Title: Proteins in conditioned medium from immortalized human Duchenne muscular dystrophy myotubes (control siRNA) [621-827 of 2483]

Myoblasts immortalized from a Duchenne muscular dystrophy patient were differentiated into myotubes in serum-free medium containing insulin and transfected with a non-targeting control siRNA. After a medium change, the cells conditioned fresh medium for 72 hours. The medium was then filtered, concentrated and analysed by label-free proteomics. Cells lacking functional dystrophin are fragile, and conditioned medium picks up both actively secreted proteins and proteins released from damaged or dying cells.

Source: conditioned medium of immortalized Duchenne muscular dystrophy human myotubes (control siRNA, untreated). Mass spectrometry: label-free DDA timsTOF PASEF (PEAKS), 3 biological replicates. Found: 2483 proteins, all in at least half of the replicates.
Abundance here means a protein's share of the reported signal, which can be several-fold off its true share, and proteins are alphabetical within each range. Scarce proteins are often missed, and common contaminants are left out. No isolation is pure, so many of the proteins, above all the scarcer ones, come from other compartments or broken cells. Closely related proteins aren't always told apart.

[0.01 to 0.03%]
AARS1, Alanine--tRNA ligase, cytoplasmic
ABHD14B, Putative protein-lysine deacylase ABHD14B
ACBD3, Golgi resident protein GCP60
ACTA2, Actin, aortic smooth muscle
ACTB, Actin, cytoplasmic 1
ADAMTS5, A disintegrin and metalloproteinase with thrombospondin motifs 5
ADAMTS7, A disintegrin and metalloproteinase with thrombospondin motifs 7
ADPRS, ADP-ribosylhydrolase ARH3
AHSA1, Activator of 90 kDa heat shock protein ATPase homolog 1
AIF1L, Allograft inflammatory factor 1-like
AIMP1, Aminoacyl tRNA synthase complex-interacting multifunctional protein 1
ALCAM, CD166 antigen
ALYREF, THO complex subunit 4
ANTXR1, Anthrax toxin receptor 1
ANXA6, Annexin A6
AP1B1, AP-1 complex subunit beta-1
AP1M1, AP-1 complex subunit mu-1
AP2M1, AP-2 complex subunit mu
ARPC1A, Actin-related protein 2/3 complex subunit 1A
ARPC1B, Actin-related protein 2/3 complex subunit 1B
ARPC5, Actin-related protein 2/3 complex subunit 5
ATOX1, Copper transport protein ATOX1
ATP6AP1, V-type proton ATPase subunit S1
AXL, Tyrosine-protein kinase receptor UFO
B4GALT1, Beta-1,4-galactosyltransferase 1
BAG3, BAG family molecular chaperone regulator 3
BAG6, Large proline-rich protein BAG6
BANF1, Barrier-to-autointegration factor
BASP1, Brain acid soluble protein 1
BAX, Apoptosis regulator BAX
BLMH, Bleomycin hydrolase
BOLA2, BolA-like protein 2
BPNT1, 3'(2'),5'-bisphosphate nucleotidase 1
BSG, Basigin
C11orf54, Ester hydrolase C11orf54
C3, Complement C3
CANX, Calnexin
CAT, Catalase
CBX3, Chromobox protein homolog 3
CCDC124, Coiled-coil domain-containing protein 124
CD59, CD59 glycoprotein
CD82, CD82 antigen
CDK4, Cyclin-dependent kinase 4
CHORDC1, Cysteine and histidine-rich domain-containing protein 1
CHST3, Carbohydrate sulfotransferase 3
CHTOP, Chromatin target of PRMT1 protein
CLTA, Clathrin light chain A
CNN2, Calponin-2
COMP, Cartilage oligomeric matrix protein
CORO1B, Coronin-1B
CORO7, Coronin-7
CRK, Adapter molecule crk
CRKL, Crk-like protein
CRYZ, Quinone oxidoreductase
CSDE1, Cold shock domain-containing protein E1
CTHRC1, Collagen triple helix repeat-containing protein 1
CTSL, Procathepsin L
CZIB, CXXC motif containing zinc binding protein
DBNL, Drebrin-like protein
DDAH1, N(G),N(G)-dimethylarginine dimethylaminohydrolase 1
DLD, Dihydrolipoyl dehydrogenase, mitochondrial
DNAJB4, DnaJ homolog subfamily B member 4
DNASE2, Deoxyribonuclease-2-alpha
DPYSL3, Dihydropyrimidinase-related protein 3
DYNLRB1, Dynein light chain roadblock-type 1
DYSF, Dysferlin
EDF1, Endothelial differentiation-related factor 1
EFHD2, EF-hand domain-containing protein D2
EHD1, EH domain-containing protein 1
EIF2S1, Eukaryotic translation initiation factor 2 subunit 1
EIF3J, Eukaryotic translation initiation factor 3 subunit J
EIF4A1, Eukaryotic initiation factor 4A-I
EIF4G1, Eukaryotic translation initiation factor 4 gamma 1
EIF5A, Eukaryotic translation initiation factor 5A-1
EIF5A2, Eukaryotic translation initiation factor 5A-2
ELAVL1, ELAV-like protein 1
ELN, Elastin
ESD, S-formylglutathione hydrolase
ESYT1, Extended synaptotagmin-1
ETF1, Eukaryotic peptide chain release factor subunit 1
FH, Fumarate hydratase, mitochondrial
FKBP9, Peptidyl-prolyl cis-trans isomerase FKBP9
FXR1, RNA-binding protein FXR1
GALNS, N-acetylgalactosamine-6-sulfatase
GALNT5, Polypeptide N-acetylgalactosaminyltransferase 5
GART, Trifunctional purine biosynthetic protein adenosine-3
GBA1, Lysosomal acid glucosylceramidase
GBP1, Guanylate-binding protein 1
GFPT1, Glutamine--fructose-6-phosphate aminotransferase [isomerizing] 1
GLRX, Glutaredoxin-1
GLRX3, Glutaredoxin-3
GNPDA1, Glucosamine-6-phosphate deaminase 1
GNPTG, N-acetylglucosamine-1-phosphotransferase subunit gamma
GOLM1, Golgi membrane protein 1
GPC2, Glypican-2
GPNMB, Transmembrane glycoprotein NMB
GSTM3, Glutathione S-transferase Mu 3
GYG1, Glycogenin-1
H4C1, Histone H4
HNRNPCL2, Heterogeneous nuclear ribonucleoprotein C-like 2
HNRNPF, Heterogeneous nuclear ribonucleoprotein F
HNRNPU, Heterogeneous nuclear ribonucleoprotein U
HPRT1, Hypoxanthine-guanine phosphoribosyltransferase
HSPA13, Heat shock 70 kDa protein 13
HTRA3, Serine protease HTRA3
ICOSLG, ICOS ligand
IGF2, Insulin-like growth factor 2
IK, Protein Red
INHBA, Inhibin beta A chain
ITGA3, Integrin alpha-3
ITGA7, Integrin alpha-7
JPH2, Junctophilin-2
KHSRP, Far upstream element-binding protein 2
KIAA0319L, Dyslexia-associated protein KIAA0319-like protein
LAMP1, Lysosome-associated membrane glycoprotein 1
LMNB2, Lamin-B2
MAN2B1, Lysosomal alpha-mannosidase
MANF, Mesencephalic astrocyte-derived neurotrophic factor
MAPK1, Mitogen-activated protein kinase 1
MARCKS, Myristoylated alanine-rich C-kinase substrate
MCAM, Cell surface glycoprotein MUC18
MPRIP, Myosin phosphatase Rho-interacting protein
MUSK, Muscle, skeletal receptor tyrosine-protein kinase
MXRA5, Matrix-remodeling-associated protein 5
MYL9, Myosin regulatory light polypeptide 9
NAMPT, Nicotinamide phosphoribosyltransferase
NLN, Neurolysin, mitochondrial
NTM, Neurotrimin
NUDT5, ADP-sugar pyrophosphatase
OLA1, Obg-like ATPase 1
OXSR1, Serine/threonine-protein kinase OSR1
P3H1, Prolyl 3-hydroxylase 1
PABPC4, Polyadenylate-binding protein 4
PAFAH1B2, Platelet-activating factor acetylhydrolase IB subunit alpha2
PAICS, Bifunctional phosphoribosylaminoimidazole carboxylase/phosphoribosylaminoimidazole succinocarboxamide synthetase
PAM, Peptidyl-glycine alpha-amidating monooxygenase
PARVA, Alpha-parvin
PCBP2, Poly(rC)-binding protein 2
PCDHGC3, Protocadherin gamma-C3
PDCD5, Programmed cell death protein 5
PDXK, Pyridoxal kinase
PFDN5, Prefoldin subunit 5
PGM2, Phosphopentomutase
PHPT1, 14 kDa phosphohistidine phosphatase
PITPNB, Phosphatidylinositol transfer protein beta isoform
PLOD3, Multifunctional procollagen lysine hydroxylase and glycosyltransferase LH3
PLXNB2, Plexin-B2
PNP, Purine nucleoside phosphorylase
POTEF, POTE ankyrin domain family member F
PPM1F, Protein phosphatase 1F
PREPL, Prolyl endopeptidase-like
PRKAR1A, cAMP-dependent protein kinase type I-alpha regulatory subunit
PRNP, Major prion protein
PROS1, Vitamin K-dependent protein S
PSMB8, Proteasome subunit beta type-8
PSMC4, 26S proteasome regulatory subunit 6B
PSMC5, 26S proteasome regulatory subunit 8
PSMC6, 26S proteasome regulatory subunit 10B
PSMD13, 26S proteasome non-ATPase regulatory subunit 13
PTBP1, Polypyrimidine tract-binding protein 1
PTPA, Serine/threonine-protein phosphatase 2A activator
PTPRS, Receptor-type tyrosine-protein phosphatase S
PUF60, Poly(U)-binding-splicing factor PUF60
PYGM, Glycogen phosphorylase, muscle form
RAB11A, Ras-related protein Rab-11A
RARS1, Arginine--tRNA ligase, cytoplasmic
RCN3, Reticulocalbin-3
RPS18, Small ribosomal subunit protein uS13
RUVBL1, RuvB-like 1
SARS1, Serine--tRNA ligase, cytoplasmic
SBDS, Ribosome maturation protein SBDS
SEC24C, Protein transport protein Sec24C
SEC31A, Protein transport protein Sec31A
SERPINB1, Leukocyte elastase inhibitor
SH3KBP1, SH3 domain-containing kinase-binding protein 1
SKP1, S-phase kinase-associated protein 1
SLC3A2, Amino acid transporter heavy chain SLC3A2
SOD2, Superoxide dismutase [Mn], mitochondrial
SORT1, Sortilin
SRGN, Serglycin
SRP9, Signal recognition particle 9 kDa protein
SRPX, Sushi repeat-containing protein SRPX
ST8SIA2, Alpha-2,8-sialyltransferase 8B
STAM, Signal transducing adapter molecule 1
STMN2, Stathmin-2
STX7, Syntaxin-7
SUGT1, Protein SGT1 homolog
SYNC, Syncoilin
TBCB, Tubulin-folding cofactor B
TFPI, Tissue factor pathway inhibitor
TFRC, Transferrin receptor protein 1
THOP1, Thimet oligopeptidase
TNKS1BP1, 182 kDa tankyrase-1-binding protein
TNNC2, Troponin C, skeletal muscle
TNPO1, Transportin-1
TPP1, Tripeptidyl-peptidase 1
TSN, Translin
UBE2K, Ubiquitin-conjugating enzyme E2 K
USO1, General vesicular transport factor p115
VASN, Vasorin
VPS35, Vacuolar protein sorting-associated protein 35
XPO1, Exportin-1

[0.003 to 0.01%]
EDIL3, EGF-like repeat and discoidin I-like domain-containing protein 3
IDS, Iduronate 2-sulfatase
P4HA1, Prolyl 4-hydroxylase subunit alpha-1
RBM8A, RNA-binding protein 8A
SELENBP1, Methanethiol oxidase